**I79_014308 mRNA turnover protein 4-like in Cricetulus griseus**

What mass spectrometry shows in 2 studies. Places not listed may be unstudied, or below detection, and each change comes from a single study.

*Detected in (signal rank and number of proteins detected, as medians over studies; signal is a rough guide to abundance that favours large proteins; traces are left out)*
- CHO-K1GS cells	rank 1700 of 4700 (1 study)
- CHO-K1 cells	rank 2600 of 5000 (2 studies, 2500 to 2600)

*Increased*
- Chinese hamster ovary CHO-K1 cells; ArtB subunit (7.25 µg/ml, 4 h) vs buffer: 1.5× (n=4)